**Mus musculus Tubb2a – Tubulin beta-2A chain (entries 1 to 196 of 392)**

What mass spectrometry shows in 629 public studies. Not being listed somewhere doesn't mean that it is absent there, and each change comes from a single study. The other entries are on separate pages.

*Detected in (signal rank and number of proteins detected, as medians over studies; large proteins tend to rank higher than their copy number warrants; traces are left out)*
• hippocampal graft (Homo sapiens with Mus musculus) — no. 2 of 7600 (1 study)
• mixed forebrain culture — no. 2 of 3300 (1 study)
• primary neurons — no. 6 of 9200 (1 study)
• hippocampal CA pyramidal cell layer — no. 4 of 3800 (1 study)
• dentate gyrus granule cell layer — no. 5 of 3700 (1 study)
• corpus callosum — no. 6 of 5100 (2 studies, 3 to 9)
• hypothalamus — no. 7 of 3900 (7 studies, 1 to 32)
• dentate gyrus — no. 8 of 3800 (2 studies, 3 to 13)
• granulosa cells — no. 8 of 3200 (1 study)
• brainstem — no. 14 of 5000 (2 studies, 2 to 25)
• nucleus accumbens — no. 12 of 1700 (4 studies, 4 to 140)
• colon (Mus musculus with Citrobacter rodentium) — no. 23 of 4700 (1 study)
• medial forebrain bundle — no. 13 of 1500 (1 study)
• hippocampal slice culture — no. 15 of 1800 (1 study)
• cortex — no. 20 of 2100 (4 studies, 12 to 860)
• brain — no. 29 of 4300 (41 studies, middle half 12 to 61)
• ventral mesencephalon — no. 17 of 1500 (1 study)
• hippocampus — no. 30 of 4000 (46 studies, middle half 11 to 75)
• ventral tegmental area — no. 28 of 3200 (1 study)
• striatum — no. 37 of 4600 (10 studies, middle half 20 to 62)
• cerebral cortex — no. 38 of 4800 (12 studies, middle half 16 to 72)
• suprachiasmatic nucleus — no. 23 of 1500 (1 study)
• caudate putamen — no. 23 of 1500 (1 study)
• spinal cord — no. 37 of 3300 (6 studies, 4 to 69)
• circle of Willis — no. 43 of 4000 (1 study)
• motor cortex — no. 32 of 2100 (1 study)
• frontal cortex — no. 50 of 4200 (3 studies, 26 to 330)
• Th2 cells — no. 69 of 7100 (1 study)
• medial prefrontal cortex — no. 45 of 2400 (1 study)
• cerebellum — no. 56 of 3500 (10 studies, middle half 28 to 89)
• sciatic nerve — no. 58 of 3300 (3 studies, 26 to 220)
• tendon — no. 50 of 2300 (1 study)
• hippocampal neurons — no. 94 of 8000 (1 study)
• calvarial osteoblasts — no. 75 of 4800 (1 study)
• germinal vesicle oocytes — no. 68 of 3800 (2 studies, 63 to 72)
• oocytes — no. 50 of 2000 (7 studies, 23 to 750)
• thalamus — no. 82 of 5200 (2 studies, 19 to 150)
• brain interstitial fluid — no. 29 of 510 (1 study)
• retina — no. 86 of 4400 (13 studies, middle half 53 to 460)
• neuroblastoma tumor — no. 130 of 8200 (2 studies, 90 to 170)
• late 1-cell embryo — no. 110 of 5200 (2 studies, 76 to 140)
• cerebral microvessels — no. 75 of 2300 (1 study)
• late 2-cell embryo — no. 120 of 5200 (2 studies, 65 to 180)
• cytotoxic T cells — no. 140 of 6600 (5 studies, 100 to 4200)
• metaphase II oocytes — no. 72 of 1600 (1 study)
• glomerulus — no. 150 of 6300 (3 studies, 63 to 560)
• blastocyst — no. 120 of 4200 (5 studies, 55 to 830)
• morula — no. 95 of 2400 (4 studies, 63 to 220)
• full-grown oocytes — no. 100 of 2200 (1 study)
• MII oocytes — no. 140 of 3800 (4 studies, 8 to 210)
• microglia — no. 180 of 6100 (8 studies, middle half 96 to 280)
• 1-cell embryo — no. 110 of 2000 (2 studies, 69 to 150)
• olfactory bulb — no. 180 of 5200 (2 studies, 54 to 310)
• pancreatic islets — no. 140 of 2600 (5 studies, 92 to 280)
• pericytes — no. 200 of 5000 (1 study)
• cultured hippocampal neurons — no. 200 of 4400 (1 study)
• embryonic cerebral cortex — no. 230 of 6200 (2 studies, 21 to 440)
• embryonic stem cells — no. 230 of 6000 (8 studies, middle half 36 to 1200)
• activated B cells — no. 280 of 7800 (2 studies, 270 to 280)
• prefrontal cortex — no. 230 of 5100 (3 studies, 40 to 1400)
• 8-cell embryo — no. 140 of 1900 (4 studies, 69 to 420)
• neural progenitor cells — no. 210 of 4000 (2 studies, 170 to 260)
• 4-cell embryo — no. 150 of 1700 (4 studies, 70 to 400)
• small cell lung cancer cells — no. 270 of 5700 (1 study)
• astrocytes — no. 310 of 6800 (2 studies, 17 to 600)
• primary hepatocytes — no. 260 of 4900 (2 studies, 260 to 270)
• Purkinje cells — no. 190 of 2600 (1 study)
• C2C12 myoblasts — no. 160 of 1700 (1 study)
• kidney glomerulus — no. 370 of 8800 (1 study)
• cortical projection neurons — no. 150 of 1400 (1 study)
• cortical neurons — no. 280 of 4700 (5 studies, 4 to 1700)
• thymus — no. 390 of 7900 (2 studies, 340 to 430)
• neural retina — no. 350 of 6200 (2 studies, 200 to 490)
• peritoneal macrophages — no. 370 of 6800 (1 study)
• ovary — no. 350 of 5900 (1 study)
• splenic red pulp macrophages — no. 370 of 6400 (1 study)
• TtT/GF cells — no. 200 of 2000 (1 study)
• cortical GFP-negative cells — no. 300 of 3900 (2 studies, 130 to 470)
• spinal cord neural stem cells — no. 360 of 5400 (1 study)
• tenocytes — no. 390 of 6200 (1 study)
• immortalized bone marrow-derived macrophages — no. 310 of 3900 (2 studies, 34 to 590)
• gonadal white adipocytes — no. 450 of 7600 (1 study)
• C2C12 myotubes — no. 330 of 3800 (3 studies, 88 to 500)
• bone marrow-derived macrophages — no. 320 of 3500 (9 studies, middle half 250 to 710)
• spinal cord stem cell cultures — no. 390 of 4900 (1 study)
• lens fiber cells — no. 270 of 2300 (1 study)
• bronchoalveolar lavage fluid — no. 250 of 1900 (2 studies, 52 to 440)
• γδT17 cells — no. 450 of 6100 (1 study)
• Hoxb8-derived macrophages — no. 430 of 5100 (2 studies, 190 to 680)
• adipose tissue — no. 510 of 6500 (1 study)
• macrophages — no. 470 of 5500 (2 studies)
• pancreatic epithelial cells — no. 470 of 5400 (1 study)
• kidney (Mus musculus with Mouse kidney parvovirus) — no. 300 of 2100 (1 study)
• thoracic aorta — no. 440 of 4400 (2 studies, 280 to 590)
• 2-cell embryo — no. 280 of 1800 (2 studies, 66 to 500)
• stomach — no. 590 of 7700 (3 studies, 430 to 800)
• peripheral nerve — no. 370 of 2900 (1 study)
• lung — no. 510 of 5700 (15 studies, middle half 350 to 800)
• lung endothelial cells — no. 210 of 900 (1 study)
• Pfa1 cells — no. 460 of 4100 (1 study)
• bEnd.3 cells — no. 520 of 5300 (2 studies, 92 to 960)
• MIN6 cells — no. 550 of 5600 (2 studies, 540 to 560)
• skin — no. 390 of 2600 (4 studies, 200 to 490)
• hepatoma cells — no. 720 of 8600 (1 study)
• subcutaneous adipose tissue — no. 610 of 6200 (2 studies, 550 to 680)
• Hepa 1-6 cells — no. 630 of 6100 (2 studies, 420 to 850)
• superior mesenteric artery — no. 410 of 2400 (1 study)
• aortic arch — no. 370 of 1900 (2 studies, 250 to 480)
• muscle satellite cells — no. 430 of 2700 (1 study)
• podocytes — no. 510 of 3500 (1 study)
• somatosensory cortex — no. 140 of 250 (1 study)
• NIH-3T3 cells — no. 570 of 4300 (7 studies, 46 to 1300)
• forepaw — no. 520 of 3500 (1 study)
• kidney — no. 640 of 5100 (21 studies, middle half 520 to 1200)
• glomeruli — no. 900 of 9700 (1 study)
• back skin — no. 550 of 3600 (1 study)
• visceral adipose tissue — no. 730 of 6300 (2 studies, 440 to 1000)
• hepatocytes — no. 590 of 3900 (5 studies, 180 to 2500)
• spleen — no. 830 of 7400 (8 studies, middle half 480 to 1400)
• liver — no. 630 of 4300 (73 studies, middle half 470 to 950)
• embryonic fibroblasts — no. 740 of 5700 (18 studies, middle half 360 to 2100)
• primary myoblasts — no. 630 of 4100 (1 study)
• aorta — no. 440 of 1900 (5 studies, 110 to 720)
• gonadal adipose tissue — no. 820 of 6400 (1 study)
• RAW264.7 cells — no. 660 of 4000 (2 studies, 85 to 1200)
• neural stem cells — no. 850 of 6500 (2 studies)
• quadriceps muscle — no. 690 of 4200 (2 studies, 230 to 1100)
• colon — no. 680 of 4100 (8 studies, middle half 570 to 840)
• bone marrow — no. 930 of 7600 (2 studies, 500 to 1400)
• saliva — no. 570 of 2700 (1 study)
• large intestine — no. 930 of 7300 (1 study)
• reprogrammed hepatocytes — no. 680 of 3800 (1 study)
• diaphragm — no. 880 of 6100 (1 study)
• LM3 cells — no. 860 of 5800 (1 study)
• MPC3 cells — no. 580 of 2500 (1 study)
• kidney tubules — no. 930 of 6100 (2 studies, 710 to 1200)
• MutuDC cells — no. 880 of 5200 (1 study)
• intestine — no. 1100 of 7800 (2 studies, 640 to 1600)
• preosteoclasts — no. 950 of 5600 (1 study)
• heart infarct border zone — no. 690 of 2900 (1 study)
• spinal cord macrophages — no. 1200 of 8400 (1 study)
• brain endothelial cells — no. 740 of 3100 (6 studies, 460 to 1400)
• cortical astrocytes — no. 470 of 1200 (1 study)
• subcutaneous white adipose tissue — no. 1000 of 5900 (2 studies, 690 to 1400)
• cardiac endothelial cells — no. 650 of 2100 (1 study)
• epididymal white adipose tissue — no. 960 of 4600 (4 studies, 480 to 2500)
• oocytes and preimplantation embryos — no. 730 of 2600 (1 study)
• gastrocnemius muscle — no. 780 of 3000 (4 studies, 350 to 1200)
• bone marrow-derived macrophages (Mus musculus with Mycobacterium avium) — no. 660 of 2100 (1 study)
• cortical cultures — no. 750 of 2700 (2 studies, 320 to 1200)
• rod photoreceptors — no. 470 of 1100 (1 study)
• left ventricle — no. 1000 of 4800 (5 studies, 510 to 2300)
• BV-2 cells — no. 1100 of 6000 (3 studies, 290 to 3200)
• ascites — no. 570 of 1500 (2 studies, 470 to 660)
• skeletal muscle endothelial cells — no. 420 of 810 (1 study)
• small mesenteric artery — no. 500 of 1100 (1 study)
• Neuro-2a cells — no. 1100 of 5200 (2 studies, 71 to 2200)
• heart — no. 970 of 3800 (24 studies, middle half 680 to 1500)
• peritoneal mast cells — no. 1100 of 4700 (1 study)
• cochlea — no. 570 of 1300 (1 study)
• CD8+ T cells — no. 1300 of 6600 (10 studies, middle half 630 to 2700)
• brown adipose tissue — no. 1100 of 4500 (6 studies, 320 to 1900)
• intestinal epithelial cells — no. 1400 of 7300 (1 study)
• testis — no. 1400 of 7200 (3 studies, 550 to 3300)
• skin fibroblasts — no. 1200 of 5400 (1 study)
• Pfa1 embryonic fibroblasts — no. 750 of 1900 (1 study)
• Paneth cells (Mus musculus with Salmonella enterica) — no. 1200 of 4600 (1 study)
• dorsal root ganglion macrophages — no. 740 of 1900 (1 study)
• pancreatic cancer cells — no. 1500 of 7100 (1 study)
• prostate — no. 970 of 3100 (2 studies, 790 to 1100)
• proximal colon — no. 1300 of 5900 (1 study)
• Paneth cells — no. 1200 of 4600 (1 study)
• heart endothelial cells — no. 510 of 820 (1 study)
• ileum — no. 1400 of 6100 (1 study)
• skeletal muscle — no. 1100 of 3700 (10 studies, middle half 480 to 1700)
• cultured microglia — no. 1500 of 7000 (1 study)
• mammary tumor cells — no. 940 of 2700 (1 study)
• middle cerebral artery — no. 590 of 1100 (1 study)
• cortical cultures (Mus musculus with Human alphaherpesvirus 1) — no. 1200 of 4100 (1 study)
• distal colon — no. 1400 of 6000 (1 study)
• sperm — no. 1200 of 4200 (3 studies, 1100 to 2200)
• bone marrow-derived dendritic cells — no. 1100 of 3200 (1 study)
• lung fibroblasts — no. 1600 of 7100 (1 study)
• blood plasma — no. 600 of 960 (1 study)
• cortical thymic epithelial cells — no. 1100 of 2900 (1 study)
• cortico-hippocampal neurons — no. 1300 of 3800 (1 study)
• tear fluid — no. 750 of 1300 (2 studies, 570 to 920)
• pancreas — no. 1800 of 7400 (2 studies, 1700 to 1900)
• GT1-7 cells — no. 1300 of 3700 (1 study)
• peritoneal exudate cells — no. 1500 of 4700 (1 study)
• CLU177 cells — no. 1400 of 4100 (1 study)
• hepatocellular carcinoma tumor — no. 730 of 1100 (1 study)
• skeletal muscle fibers — no. 980 of 1800 (1 study)
• right ventricle — no. 1600 of 4800 (4 studies, 520 to 2700)
• cone photoreceptors — no. 780 of 1100 (1 study)
• pulmonary artery smooth muscle cells — no. 1100 of 2200 (1 study)